Gallus gallus HNRNPKL (Heterogeneous nuclear ribonucleoprotein K) [A0A1D5PSI3]

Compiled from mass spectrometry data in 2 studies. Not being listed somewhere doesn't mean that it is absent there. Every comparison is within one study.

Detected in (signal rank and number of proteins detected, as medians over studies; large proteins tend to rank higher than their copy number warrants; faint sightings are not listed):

  chondrogenic micromass culture  no. 840 of 5900 (1 study)

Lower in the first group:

  chondrogenic micromass cultures from chicken embryonic limb bud chondroprogenitor cells | day 15 vs day 1 of chondrogenic culture | 1.5x (n=3)

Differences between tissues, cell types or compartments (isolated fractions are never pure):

  Gallus gallus embryo cells | migrasomes (collagen) vs cell body | 3.8x lower (n=3)
  Gallus gallus embryo cells | migrasomes (trypsin) vs cell body | 3.8x lower (n=2)